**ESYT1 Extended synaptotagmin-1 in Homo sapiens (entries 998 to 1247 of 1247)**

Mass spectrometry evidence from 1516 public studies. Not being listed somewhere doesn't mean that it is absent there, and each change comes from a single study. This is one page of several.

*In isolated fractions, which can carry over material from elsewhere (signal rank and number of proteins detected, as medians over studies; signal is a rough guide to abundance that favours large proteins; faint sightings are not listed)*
* H1299 cells, nuclear inclusions; rank 720 of 3300 (1 study)
* EBV B lymphoblastoid cells, cell surface; rank 660 of 2700 (1 study)
* kidney organoids, cellular fraction; rank 810 of 4100 (1 study)
* MDA-MB-231 cells, nucleus; rank 860 of 4600 (1 study)
* frontal cortex, sarkosyl-insoluble fraction; rank 600 of 2100 (1 study)
* brain white matter, myelin; rank 880 of 4600 (1 study)
* umbilical vein endothelial cells, mitochondria (Homo sapiens with Acinetobacter baumannii); rank 660 of 2600 (1 study)
* KE-37 cells, centrosomes; rank 730 of 3000 (1 study)
* lung, soluble fraction; rank 640 of 2300 (1 study)
* REH cells, cell surface; rank 640 of 2300 (1 study)
* BV-173 cells, cell surface; rank 680 of 2500 (1 study)
* iPSC-derived astrocytes, extracellular vesicles; rank 820 of 3600 (1 study)
* MDA-MB-231 cells, cytosol; rank 910 of 4200 (1 study)
* HEK293F cells, cytoplasm; rank 1100 of 5700 (1 study)
* MDA-MB-231 cells, culture medium; rank 700 of 2300 (2 studies, 600 to 810)
* 16HBE14o- cells, microvesicles; rank 900 of 3800 (1 study)
* kidney organoids, extracellular matrix; rank 880 of 3500 (1 study)
* white matter, extracellular vesicles; rank 880 of 3500 (1 study)
* HCT116 cells, cytoplasm; rank 790 of 2700 (1 study)
* HEK293T cells, lysosomes; rank 800 of 2700 (1 study)
* iPSC-derived cortical neurons, insoluble fraction; rank 970 of 3200 (1 study)
* HBEC34-KT cells, culture medium; rank 1200 of 5000 (1 study)
* BLaER1 cells, chromatin; rank 1300 of 4800 (1 study)
* Jurkat cells, extracellular vesicles; rank 1300 of 4600 (1 study)
* naive pluripotent stem cells, chromatin; rank 1600 of 5600 (1 study)

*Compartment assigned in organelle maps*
* endoplasmic reticulum; Flp-In 293 cells, MRC-5 cells, fibroblasts, liver, HEK293 cells, SGBS adipocytes, iNeurons, CFBE41o- cells, A549 cells

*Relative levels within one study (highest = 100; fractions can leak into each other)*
* PC-3 cells 100, RERF-LC-KJ cells 55, ABC-1 cells 15
* T47D cells 100, MCF7 cells 95, HCC1419 cells 85, MDA-MB-157 cells 76, down to SUM149PT cells 49
* induced pluripotent stem cells 100, neural progenitor cells 67, cortical neurons 22
* hepatic stellate cells 100, hepatocytes 79, liver sinusoidal endothelial cells 61, Kupffer cells 42
* foreskin fibroblasts 100, embryoid bodies 51, induced pluripotent stem cells 39
* foreskin fibroblasts 100, embryoid bodies 56, embryonic stem cells 54
* foreskin fibroblasts 100, embryonic stem cells 54, embryoid bodies 54
* HL-60 cells 100, SET-2 cells 86, THP-1 cells 80, UT-7 cells 78, down to SKM-1 cells 16
* SK-MEL-3 cells 100, RPMI-7951 cells 99, G-361 cells 58, SH-4 cells 45, down to A375 cells 40
* TALL-104 cells 100, BE-13 cells 64, MOLT-13 cells 58, SEM cells 57, down to Jurkat cells 15
* TT cells 100, KYSE-270 cells 38, SU.86.86 cells 30, COR-L24 cells 25
* foreskin fibroblasts 100, embryonic stem cells 31, 2102Ep cells 25
* HFE cells 100, MKN cells 42, NUGC cells 33
* fractions of trophectoderm stem cells: nanovesicles 100, whole 49, extracellular vesicles 30
* CAL-33 cells 100, SK-N-AS cells 83, Jurkat cells 72, HEK293T cells 45
* adipocytes 100, white adipose tissue 73, stromal vascular fraction 29
* RPE1 cells 100, U2OS cells 69, HEK293T cells 31, HCT116 cells 30
* HLE cells 100, Huh7 cells 93, SNU-387 cells 87, HuH-1 cells 84, down to HuH-6 cells 40
* K562 cells 100, MCF7 cells 96, SK-MEL-147 cells 58, A431 cells 58, down to Jurkat cells 34
* HPAC cells 100, AsPC-1 cells 88, SW1990 cells 88, PANC-1 cells 72, down to MIA PaCa-2 cells 43
* HLE cells 100, Huh7 cells 94, SNU-387 cells 87, HuH-1 cells 84, down to Huh-6 cells 40
* NCI-H1975 cells culture medium 100, NCI-H23 cells culture medium 53, NCI-H1437 cells culture medium 38
* astrocytes 100, GIN8 cells 63, GIN31 cells 60, GIN28 cells 47
* OVSAHO cells 100, CaOV3 cells 62, IGROV1 cells 47, SK-OV-3 cells 46, down to ES-2 cells 11
* MOLM-16 cells 100, K562 cells 27, NOMO-1 cells 18
* fractions of HEK293T cells: REEP5-positive ER membrane vesicles 100, microsomes 12, whole 5
* fractions of HEK293T cells: SEC61b-positive ER membrane vesicles 100, microsomes 23, whole 7
* fractions of MDA-MB-231 cells: large extracellular vesicles 100, blebbisomes 86, motile vesicles 70, small extracellular vesicles 26

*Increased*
* human 1BR3-hTERT immortalized fibroblasts; 6 Gy irradiation (48 h) vs untreated, in PBRM1 knockout cells: 1.3x (n=2)
* human 22Rv1 prostate cancer cells vs human RWPE-1 benign prostate epithelial cells; 22Rv1 prostate cancer cells vs benign RWPE-1 cells, both in MEM: 1.5x (n=3)
* human A549 lung carcinoma cells (lysate); actinomycin D + nutlin-3a vs untreated: 3.2x (n=3)
* brain organoids derived from human induced pluripotent stem cells; prototypic OROV BeAn infection vs mock: 1.6x (n=3)
* cultured human cells (FamC set); Torin plus ATR inhibitor vs Torin alone: 1.5x (n=4)
* cultured human cells (FamB set); Torin plus ATR inhibitor vs Torin alone: 1.4x (n=4)
* adipocytes differentiated in culture from stromal vascular fraction cells of human subcutaneous adipose tissue; rosiglitazone vs solvent control: 2.2x (n=7)
* primary normal human epidermal keratinocytes (NHEK) expanded in culture; UVA irradiation (7 days) vs unirradiated: 2x (n=3)
* esophageal biopsies from humans; Barrett's esophagus vs normal esophagus: 4.5x (n=5)
* esophageal epithelial biopsies from adults; eosinophilic esophagitis vs healthy control: 1.7x (n=10)
* human HCT116 colorectal cancer cells; CSC-enriched spheroids in serum-free 3D culture vs adherent parental cells in serum-containing medium: 1.8x (n=3)
* urea-soluble insoluble fraction of human HEK293 cells transfected with huntingtin exon 1 constructs; Httex1 72Q vs Httex1 16Q: 4.6x (n=3)
* urea-soluble insoluble fraction of human HEK293 cells transfected with huntingtin exon 1 constructs; Httex1 72Q-GFP vs GFP alone: 7.4x (n=3)
* human HEK293T cells; MG132 vs DMSO in cysteine-free medium: 1.7x (n=4)
* CD34-positive hematopoietic stem cells from mobilized peripheral blood of healthy donors, expanded in vitro; 14 days on 3D PDMS scaffolds vs day 0: 1.6x (n=4)
* polysomes isolated from human Huh7 cells; poliovirus (3 h) vs mock: 1.8x (n=3)
* polysomes isolated from human Huh7 cells; poliovirus (4 h) vs mock: 5.6x (n=3)
* human imBMEP-A immortalized bone marrow erythroid progenitor cells; day 7 vs day 0 of differentiation: 1.8x (n=8)
* day-12 induced neurons derived from human H9 embryonic stem cells; ATG12 knockout vs wild type: 1.4x (n=3)
* human H9 embryonic stem cell-derived induced neurons at day 20 of differentiation; ATG12 knockout vs wild type: 1.3x (n=4)
* small extracellular vesicles from the supernatant of human iPSC-derived astrocytes; JC polyomavirus infection (day 14) vs mock infection: 1.6x (n=4)
* small extracellular vesicles from the supernatant of human iPSC-derived astrocytes; JC polyomavirus infection (day 21) vs mock infection: 1.8x (n=4)
* small extracellular vesicles from the supernatant of human iPSC-derived astrocytes; JC polyomavirus infection (day 28) vs mock infection: 1.9x (n=4)
* small extracellular vesicles from the supernatant of human iPSC-derived astrocytes; TNFα and IL-1β stimulation (14 days) vs unstimulated: 2x (n=5)
* human NGN3-inducible iPSC-derived neurons (NGN3m line) differentiated in culture; day 5 vs day 0 of doxycycline-induced NGN3 differentiation: 1.5x (n=3)
* human NGN3-inducible iPSC-derived neurons (NGN3m line) differentiated in culture; day 5 vs day 3 of doxycycline-induced NGN3 differentiation: 2.1x (n=3)
* human Ff-I01 iPSCs differentiated into hepatocyte-like cells in 2D culture; day 4 of differentiation vs day 0 iPSCs: 1.6x (n=2)
* human Ff-I01 iPSCs differentiated into hepatocyte-like cells in 2D culture; day 7 of differentiation vs day 0 iPSCs: 1.8x (n=3)
* human Ff-I01 iPSCs differentiated into hepatocyte-like cells in 2D culture; day 9 of differentiation vs day 0 iPSCs: 1.6x (n=3)
* human Ff-I01 iPSCs differentiated into hepatocyte-like cells in 2D culture; day 11 of differentiation vs day 0 iPSCs: 1.4x (n=3); this study has 3 more such comparisons
* human K029A melanoma cells; pitavastatin (24 h) vs DMSO, in BRAF-inhibitor resistant cells: 1.4x (n=3)
* formalin-fixed paraffin-embedded kidney transplant biopsies from patients; polyomavirus BK nephropathy vs stable graft function control: quantified only in BK nephropathy (n=5, technical repeats)
* immortalized human KM155C25 skeletal muscle satellite cells; differentiation day 2 (48 h) vs proliferating myoblasts (day -1): 1.3x (n=3)
* immortalized human KM155C25 skeletal muscle satellite cells; differentiation day 3 (72 h) vs proliferating myoblasts (day -1): 1.8x (n=3)
* immortalized human KM155C25 skeletal muscle satellite cells; differentiation day 4 (96 h) vs proliferating myoblasts (day -1): 2x (n=3)
* RIPA-soluble protein fraction of human liver tissue; severe alcohol-related hepatitis vs healthy liver: 1.8x (n=11)
* RIPA-soluble protein fraction of human liver tissue; alcohol-related cirrhosis vs healthy liver: 1.7x (n=11)
* human LNCaP cells; compound T (48 h) vs DMSO: 1.8x (n=3)
* human MDA-MB-231 breast cancer cells; palbociclib (7 days) vs DMSO, in serum-containing medium: 1.4x (n=2)
* human MDA-MB-231 breast cancer cells; palbociclib (7 days) vs DMSO, serum-free medium for the last 24 h: 1.3x (n=3)
* serum-free culture medium of human MDA-MB-231 breast cancer cells; palbociclib (7 days) vs DMSO: 1.7x (n=3)
* human MM.1S multiple myeloma cells; E14 (1 µM, 18 h) vs DMSO: 1.8x (n=4)
* human MO3.13 oligodendroglial cell line; PMA (96 h) vs untreated: 2.3x (n=3)
* human MO3.13 oligodendroglial cell line; PMA vs untreated: 1.9x (n=3)
* formalin-fixed paraffin-embedded pancreas tissue from people; pancreatic ductal adenocarcinoma vs normal: 1.7x (n=9)
* human PC3 prostate cancer cells vs human RWPE-1 benign prostate epithelial cells; PC3 prostate cancer cells vs benign RWPE-1 cells, both in MEM: 2.2x (n=3)
* human induced pluripotent stem cell-derived retinal pigment epithelium monolayers; 48 h after enzymatic dissociation vs undissociated monolayer: 1.5x (n=3)
* human RPE1 cells arrested in G1 with palbociclib; palbociclib alone (enlarged) vs palbociclib plus Torin1 for 6 days: 1.3x (n=3)
* in vitro differentiated human SGBS adipocytes; 10 µM TBBPA vs DMSO (8 days): 1.6x (n=4)
* in vitro differentiated human SGBS adipocytes; 10 µM TCBPA vs DMSO (8 days): 1.5x (n=4)
* human SH-SY5Y neuroblastoma cells; FT671 vs DMSO, undifferentiated: 2x (n=3)
* human SH-SY5Y neuroblastoma cells; retinoic acid in 10% FBS for 6 days vs undifferentiated: 2x (n=3)
* human SH-SY5Y neuroblastoma cells; retinoic acid then retinoic acid plus TPA in 10% FBS for 6 days vs undifferentiated: 2x (n=3)
* human SW620 colorectal cancer cells; oxaliplatin vs untreated, both with scramble siRNA: 1.9x (n=3)
* human SW620 colorectal adenocarcinoma cells vs human SW480 colorectal adenocarcinoma cells; SW620 vs SW480 cells: 1.4x (n=3)
* culture supernatant of human THP-1 cells; TNF plus cycloheximide (4 h) vs before treatment: 4.4x (n=4)
* culture supernatant of human THP-1 cells; TNF plus cycloheximide (24 h) vs before treatment: 2.4x (n=4)
* PMA-differentiated human THP-1 macrophages; MVA infection (12 h) vs mock-infected (12 h): 1.3x (n=2)
* extracellular vesicles from human U266 multiple myeloma cells vs extracellular vesicles from human MM.1s multiple myeloma cells; U266 EVs vs MM.1s EVs: 2.7x (n=3)
* culture supernatant of human U937 cells; TNF plus Smac mimetic (7 h) vs untreated: 3.9x (n=4)
* urothelial bladder cancer tissue from patients; stage T2-T3 grade 3 vs stage Ta grade 1 tumours: 2x (n=6)

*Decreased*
* primary B cells isolated from human peripheral blood and cultured; EBV infection (2 days) vs uninfected: 1.3x (n=3)
* brain tissue from human donors; c9+FTLD-TDP vs healthy control: 1.9x (n=10)
* surgically resected breast tissue from patients with triple-negative breast cancer; triple-negative breast tumor vs matched adjacent non-tumor tissue: 1.5x (n=9)
* human cerebral organoids derived from stem cells; day 43 vs day 0 of differentiation: 1.8x (n=4)
* human cerebral organoids derived from stem cells; day 70 vs day 0 of differentiation: 2.3x (n=4)
* human cerebral organoids derived from stem cells; day 120 vs day 0 of differentiation: 2.4x (n=4)
* cortical neurons differentiated from human induced pluripotent stem cells vs neural progenitor cells differentiated from human induced pluripotent stem cells; neurons vs neural progenitor cells: 2.9x (n=6)
* 10-week cortical organoids differentiated from human induced pluripotent stem cells vs human induced pluripotent stem cells (UCLiOO017-A-1 line); cortical organoids (IDMA medium) vs undifferentiated iPSCs: 19x (n=3)
* 10-week cortical organoids differentiated from human induced pluripotent stem cells vs human induced pluripotent stem cells (UCLiOO017-A-1 line); cortical organoids (BrainPhys medium) vs undifferentiated iPSCs: 9.5x (n=3)
* cultured human cells (FamC set); Torin vs DMSO: 1.5x (n=4)
* cultured human cells (FamB set); Torin vs DMSO: 1.3x (n=4)
* human neural stem cells differentiated in culture for 14 days vs human neural stem cells in culture; 14 days of differentiation (PBS) vs undifferentiated: 2.5x (n=3)
* frontal cortex tissue homogenates from human donors; cerebral amyloid angiopathy vs non-demented controls (Braak 0-3): 1.8x (n=5)
* hepatic progenitor cells (day 9 of differentiation) derived from human embryonic stem cells; HNF4A SUMO consensus motif mutant (K365R, D367A) vs wild type, at day 9: 2x (n=4)
* human HL-60 cells; ATRA (10 µM, 72 h) vs no ATRA, wild type: 1.9x (n=2)
* human HT-29 colorectal adenocarcinoma cells; 25 µM mitragynine (24 h) vs DMSO vehicle: 1.6x (n=5)
* induced hepatocytes differentiated from human iPSCs in culture vs human induced pluripotent stem cells; induced hepatocytes vs iPSCs, both control: 1.6x (n=5)
* human hiPSC-derived Ngn2-induced neurons vs human hiPSCs; Ngn2-induced neurons (18 days) vs hiPSCs: 2.2x (n=2)
* H9 human embryonic stem cells differentiating into induced neurons by NGN2 induction; day 2 vs day 0 of neuronal differentiation: 1.5x (n=2)
* H9 human embryonic stem cells differentiating into induced neurons by NGN2 induction; day 4 vs day 0 of neuronal differentiation: 2x (n=2)
* H9 human embryonic stem cells differentiating into induced neurons by NGN2 induction; day 6 vs day 0 of neuronal differentiation: 1.8x (n=2)
* H9 human embryonic stem cells differentiating into induced neurons by NGN2 induction; day 8 vs day 0 of neuronal differentiation: 2.1x (n=2); this study has 2 more such comparisons
* human iPSC-derived NGN2-induced glial-free excitatory neurons (igNeurons) differentiated from iPSCs; 9 days of differentiation vs undifferentiated iPSCs: 1.6x (n=3)
* human iPSC-derived NGN2-induced glial-free excitatory neurons (igNeurons) differentiated from iPSCs; day 40 neurons vs undifferentiated iPSCs: 2.4x (n=3)
* human iPSC-derived cells carrying doxycycline-inducible NGN2, cultured feeder-free; day 7 of neuronal induction vs undifferentiated iPSCs: 1.7x (n=3)
* human iPSC-derived cells carrying doxycycline-inducible NGN2, cultured feeder-free; day 14 of neuronal induction vs undifferentiated iPSCs: 1.7x (n=3)
* human iPSC-derived cardiomyocytes; day 60 vs day 5 of maturation, wild type: 2x (n=3)
* human KOLF2.1J iPSCs differentiated into neurons in culture; day 3 of neuronal differentiation vs undifferentiated iPSCs: 1.5x (n=5)
* human KOLF2.1J iPSCs differentiated into neurons in culture; day 7 of neuronal differentiation vs undifferentiated iPSCs: 1.6x (n=5)
* human KOLF2.1J iPSCs differentiated into neurons in culture; day 10 of neuronal differentiation vs undifferentiated iPSCs: 2.3x (n=5)
* human KOLF2.1J iPSCs differentiated into neurons in culture; day 14 of neuronal differentiation vs undifferentiated iPSCs: 2.5x (n=5); this study has 2 more such comparisons
* human jejunal enteroids derived from adult stem cells; basal-out suspension culture vs Matrigel culture, both in differentiation medium for 6 days: 1.7x (n=4)
* human jejunal enteroids derived from adult stem cells; apical-out suspension culture vs Matrigel culture, both in differentiation medium for 6 days: 1.6x (n=4)
* human K029A melanoma cells; pitavastatin plus GGPP vs pitavastatin alone, in BRAF-inhibitor resistant cells: 1.3x (n=3)
* human K562 leukemia cells; CDS2 knockout vs control sgRNA: 2.3x (n=4)
* membrane proteins from human lung adenocarcinoma cell lines; CL1-5 cell line vs CL1-0 cell line: 1.8x (n=3)
* human MCF7 breast cancer cells; tamoxifen-resistant (TAMR) vs parental, both serum-starved and unstimulated: 1.8x (n=3)
* human MCF7 breast cancer cells; tamoxifen-resistant (TAMR) cells with 4-hydroxytamoxifen vs parental cells in normal medium: 1.7x (n=3)
* primary human monocyte-derived macrophages differentiated in vitro from blood CD14+ monocytes; M2a (M-CSF, then IL-4 and IL-13) vs M1 (GM-CSF, then LPS and IFN-γ): 2x (n=4)
* primary human monocyte-derived macrophages differentiated in vitro from blood CD14+ monocytes; M2c (M-CSF, then IL-10) vs M1 (GM-CSF, then LPS and IFN-γ): 2.5x (n=4)
* human MP41 uveal melanoma cells expressing Cas9 with a doxycycline-inducible CDS2 sgRNA; doxycycline-induced CDS2 knockout vs DMSO vehicle: 1.7x (n=3)
* human NCI-H2030 lung cancer cells; CDS2 knockout vs control sgRNA: 1.9x (n=4)
* human OMM2.5 uveal melanoma cells expressing Cas9 with a doxycycline-inducible CDS2 sgRNA; doxycycline-induced CDS2 knockout vs DMSO vehicle: 1.8x (n=3)
* orthotopic tumours from human VCaP prostate cancer cells grown in the prostate of male nude mice; castration-resistant VCaP-CR vs hormone-naive VCaP tumours: 1.9x (n=3)
* human ReNcell neural stem cells differentiated into neurons; day 18 vs day 0 of neuronal induction, 2D culture: 1.4x (n=2)
* skin tape strips from adults with moderate-to-severe atopic dermatitis, abrocitinib arm; abrocitinib 4 weeks vs before treatment, lesional skin: 1.6x (n=11)
* human SK-MEL-2 melanoma cells; CDS2 knockout vs control sgRNA: 2.3x (n=4)
* human SKOV3-IP1 ovarian cancer cells; 500 nM decitabine vs untreated: 1.7x (n=3)
* sonicate fluid from arthroplasty components removed at revision surgery from people; periprosthetic joint infection vs non-infectious arthroplasty failure: 3.8x (n=24)
* in vitro stimulated primary human T cells; chronic vs acute stimulation at day 6: 2x (n=3)
* in vitro stimulated primary human T cells; chronic vs acute stimulation at day 8: 2.5x (n=3)
* human U-2 OS osteosarcoma cells; CPSF6 knockdown vs non-silencing control, both at 37 °C: 1.5x (n=4)
* decalcified lumbar vertebral cancellous bone from human cadavers; osteoblastic vs osteolytic prostate cancer bone metastasis: 1.8x (n=14)

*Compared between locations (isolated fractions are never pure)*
* Homo sapiens; embryonal carcinoma cells vs foreskin fibroblasts: 3.5x lower (n=3)
* Homo sapiens A549 cells; late vs early endosomes, infected without amphotericin B: 1.6x lower (n=3)
* Homo sapiens extracellular vesicles; adipocyte-fraction EVs vs stromal vascular fraction EVs: 2.1x higher (n=11)
* Homo sapiens; primary adipocytes vs stromal vascular fraction: 3.2x higher (n=7)
* Homo sapiens; blood outgrowth endothelial cells vs umbilical vein endothelial cells, both untreated: 1.7x higher (n=3)
* extracellular vesicles isolated by density gradient from postmortem brain tissue of individuals with Alzheimer's disease; density fraction 4 (endo-lysosomal-enriched EVs) vs fraction 1 (plasma membrane-enriched EVs): 2.3x higher (n=8)
* washed milk fat globules from human breast milk; milk fat globule membrane fraction vs intact milk fat globules: 3.9x higher (n=12)
* archival FFPE triple-negative breast cancer tissue, laser-microdissected cellular neighborhoods; immune-enriched vs tumor-enriched cellular neighborhood: 1.6x higher (n=4)
* Homo sapiens CD4+ T cells; membrane/organelle fraction vs cytosol, resting cells: 3.1x higher (n=3)
* Homo sapiens; CD8+ T cells vs B cells: 2.3x higher (n=4)
* cortical brain tissue of healthy adult humans; isolated cerebral vessels vs bulk cortical tissue: 5x higher (n=4)
* FACS-sorted cells from human cerebral organoids carrying a DCX-YFP reporter; DCX-YFP high vs DCX-YFP negative cells, time point 1: 8.8x lower (n=3)
* Homo sapiens cultured cells; nucleus vs cytoplasm in mock-infected cells: 2.3x higher (n=4)
* Homo sapiens; embryonic stem cells vs foreskin fibroblasts: 3.1x lower (n=3)
* Homo sapiens; fibroblasts vs embryonic stem cells: 1.7x higher (n=3)
* Homo sapiens; fibroblasts vs iPSCs: 2.6x higher (n=3)
* Homo sapiens; foreskin fibroblasts vs H9 embryonic stem cells: 1.8x higher (n=3)
* Homo sapiens; foreskin fibroblasts vs HS980 embryonic stem cells: 1.8x higher (n=3)
* Homo sapiens foreskin fibroblasts; nuclear vs cytoplasmic fraction, mock-infected: 3.2x lower (n=3)
* Homo sapiens; immortalized HCMEC/D3 cells vs primary HBMVEC: 1.8x lower (n=3)
* Homo sapiens; HCT116 vs HCT15 cells, both with BSA vehicle: 2.2x lower (n=6)
* Homo sapiens HEK293F cells; nuclear fraction vs cytoplasmic fraction: 1.7x lower (n=4)
* human HEK293T cells expressing cleavable epitope-tagged REEP5; microsomes vs cell lysate: 2.3x higher (n=3)
* human HEK293T cells expressing cleavable epitope-tagged SEC61b; microsomes vs cell lysate: 2.8x higher (n=3)
* Homo sapiens; Huh-7 Lunet hepatoma cells vs HEK293 cells: 2.4x higher (n=4)
* Homo sapiens; KURAMOCHI vs OVSAHO cells: 3.2x lower (n=6)
* Homo sapiens; KURAMOCHI vs CAOV3 cells: 2x lower (n=6)
* sorted cells of the IDH1-mutant astrocytoma-derived line LGG275 after growth factor withdrawal; CD44-negative GLAST-negative oligodendrocyte-like cells vs CD44-positive GLAST-positive astrocyte-like cells: 1.8x lower (n=3)
* Homo sapiens; MCF-7 vs HEK293 cells: 1.9x higher (n=3)
* extracellular vesicles from human MDA-MB-231 breast cancer cells; MoVes vs small EVs: 2.7x higher (n=3)
* Homo sapiens; monocytes vs CD8+ T cells: 2.1x lower (n=4)
* Homo sapiens; hSYN1::dTomato+ neurons vs SOX2::EGFP+ progenitors at day 40: 1.6x lower (n=3)
* Homo sapiens; islets vs exocrine tissue, non-pregnant: 1.6x higher (n=6)
* Homo sapiens; RKO cells vs iPSCs: 1.3x higher (n=3)
* Homo sapiens; SCC-25 cells vs HSC-6 cells: 2.2x higher (n=3)
* human SW480 colorectal cancer cells; small extracellular vesicles vs cell lysate: 7.4x lower (n=3)
* human SW480 colorectal cancer cells; large extracellular vesicles vs cell lysate: 2.9x lower (n=3)
* human SW620 colorectal cancer cells; small extracellular vesicles vs cell lysate: 6.7x lower (n=3)
* human SW620 colorectal cancer cells; large extracellular vesicles vs cell lysate: 2.1x lower (n=3)
* Homo sapiens trophectoderm stem cells; extracellular vesicles vs whole cell lysate: 1.5x lower (n=6)
* Homo sapiens; whole adipose tissue vs stromal vascular fraction: 2.6x higher (n=7)

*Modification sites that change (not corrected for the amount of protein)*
* S1034 phosphorylation (Q9BSJ8): human BL-2 Burkitt lymphoma cells; 30 min anti-IgM stimulation vs unstimulated, both with DMSO solvent: 1.6x higher (n=2)
* S1034 phosphorylation (Q9BSJ8): human Jurkat T cells; activation for 18 h vs unstimulated: 2.2x higher (n=3)
* S1034 phosphorylation (Q9BSJ8): human MM.1S multiple myeloma cells; 18 nM carfilzomib (24 h) vs DMSO: 20x higher (n=3)
* S1034 phosphorylation (Q9BSJ8): human MM.1S multiple myeloma cells; z-VAD-FMK added to carfilzomib vs carfilzomib alone: 1.6x lower (n=3)
* S1034 phosphorylation (Q9BSJ8): human retinal pigment epithelial cells; USP7 inhibitor (4 h) vs untreated: 1.3x higher (n=2)
* S1034 phosphorylation (Q9BSJ8): differentiated human SGBS adipocytes at day 12; 2 µM rosiglitazone vs solvent control: 2x higher (n=4)
* S1034 phosphorylation (Q9BSJ8): differentiated human SGBS adipocytes at day 12 vs human SGBS preadipocytes; differentiated adipocytes (solvent) vs preadipocytes: 2.7x higher (n=4)
* S1067 phosphorylation (Q9BSJ8): human skin-derived mast cells cultured from skin; SCF (30 min) vs untreated: 1.8x higher (n=3)
* S1067 phosphorylation (Q9BSJ8): human skin-derived mast cells cultured from foreskin tissue; SCF (30 min) vs untreated: 1.8x higher (n=3)
* S12 phosphorylation (Q9BSJ8): human BT-474 cells; 10% serum (10 min) vs untreated: 12x higher (n=4)
* S12 phosphorylation (Q9BSJ8): human cardiac myocytes (HCM) in culture; 10% serum (10 min) vs untreated: 12x higher (n=4)
* S12 phosphorylation (Q9BSJ8): human DLD-1 cells; 10% serum (10 min) vs untreated: 4.9x higher (n=4)
* S12 phosphorylation (Q9BSJ8): human ML-1 cells; 10% serum (10 min) vs untreated: 4.8x higher (n=4)
* S12 phosphorylation (Q9BSJ8): human skin-derived mast cells cultured from skin; SCF (30 min) vs untreated: quantified only in SCF 30 min (n=3)
* S12 phosphorylation (Q9BSJ8): human skin-derived mast cells cultured from foreskin tissue; SCF (30 min) vs untreated: quantified only in SCF 30 min (n=3)
* S4 phosphorylation (Q9BSJ8): human OVCAR5 ovarian cancer cells; cisplatin for 24 h vs untreated, V5-CT45 cells: quantified only in CT45 cisplatin 24h (n=4)
* S627 phosphorylation (Q9BSJ8): human SW-480 colorectal adenocarcinoma cells; LB-100 (4 µM, 12 h) vs untreated: 2x higher (n=4)
* S686 phosphorylation (Q9BSJ8): human MM.1S multiple myeloma cells; 18 nM carfilzomib (24 h) vs DMSO: 12x higher (n=3)
* S820 phosphorylation (Q9BSJ8): human MM.1S multiple myeloma cells; 18 nM carfilzomib (24 h) vs DMSO: 14x higher (n=3)
* S820 phosphorylation (Q9BSJ8): human pancreatic tissue; pancreatic tumor vs non-tumor tissue: 7x higher (n=15)
* S820 phosphorylation (Q9BSJ8): differentiated human SGBS adipocytes at day 12; 2 µM rosiglitazone vs solvent control: 2.3x lower (n=4)
* S820 phosphorylation (Q9BSJ8): differentiated human SGBS adipocytes at day 12 vs human SGBS preadipocytes; differentiated adipocytes (solvent) vs preadipocytes: 7.7x higher (n=4)
* S820 phosphorylation (Q9BSJ8): human SW-480 colorectal adenocarcinoma cells; LB-100 (4 µM, 12 h) vs untreated: 1.9x higher (n=4)
* S860 phosphorylation (Q9BSJ8): human MM.1S multiple myeloma cells; 18 nM carfilzomib (24 h) vs DMSO: 29x higher (n=3)
* S963 phosphorylation (Q9BSJ8): human BL-2 Burkitt lymphoma cells; 30 min anti-IgM stimulation vs unstimulated, both with DMSO solvent: 1.5x higher (n=2)
* S963 phosphorylation (Q9BSJ8): human cardiac myocytes (HCM) in culture; 10% serum (10 min) vs untreated: 160x higher (n=4)
* S963 phosphorylation (Q9BSJ8): human ML-1 cells; 10% serum (10 min) vs untreated: 110x higher (n=4)
* S963 phosphorylation (Q9BSJ8): human retinal pigment epithelial cells; USP7 inhibitor (2 h) vs untreated: 1.4x higher (n=3)
* S963 phosphorylation (Q9BSJ8): human retinal pigment epithelial cells; USP7 inhibitor (4 h) vs untreated: 1.5x higher (n=2)
* S963 phosphorylation (Q9BSJ8): human retinal pigment epithelial cells; okadaic acid vs untreated: 1.7x higher (n=3)
* S963 phosphorylation (Q9BSJ8): human RPE1 epithelial cells; DYRK1B-SFB overexpression (doxycycline, 36 h) vs DYRK1B control line: 1.4x higher (n=2)
* S963 phosphorylation (Q9BSJ8): human skin-derived mast cells cultured from skin; SCF (8 min) vs untreated: 5.8x higher (n=3)
* S963 phosphorylation (Q9BSJ8): human skin-derived mast cells cultured from skin; SCF (30 min) vs untreated: 20x higher (n=3)
* S963 phosphorylation (Q9BSJ8): human skin-derived mast cells cultured from foreskin tissue; SCF (8 min) vs untreated: 10x higher (n=3)
* S963 phosphorylation (Q9BSJ8): human skin-derived mast cells cultured from foreskin tissue; SCF (30 min) vs untreated: 20x higher (n=3)
* S963 phosphorylation (Q9BSJ8): human SW-480 colorectal adenocarcinoma cells; LB-100 (4 µM, 12 h) vs untreated: 3.4x higher (n=4)
* T959 phosphorylation (Q9BSJ8): washed blood platelets from healthy adult volunteers; CRP-XL (10 µg/ml, 5 min) vs resting: 2x higher (n=5)
* Y1009 phosphotyrosine (Q9BSJ8): washed blood platelets from healthy adult volunteers; CRP-XL (10 µg/ml, 5 min) vs resting: 1.7x lower (n=5)
* Y822 tyrosine phosphorylation (Q9BSJ8): human HBL1 B-cell lymphoma cells; CSK inhibitor (15 min) vs DMSO: 2x lower (n=3)
* Y822 phosphorylation (Q9BSJ8): human SW620 colorectal carcinoma cells; regorafenib, selumetinib, vemurafenib and GDC-0994 combination vs vehicle: 1.6x higher (n=2)
* Y822 tyrosine phosphorylation (Q9BSJ8): human TMD8 B-cell lymphoma cells; CSK inhibitor (15 min) vs DMSO: 1.5x lower (n=3)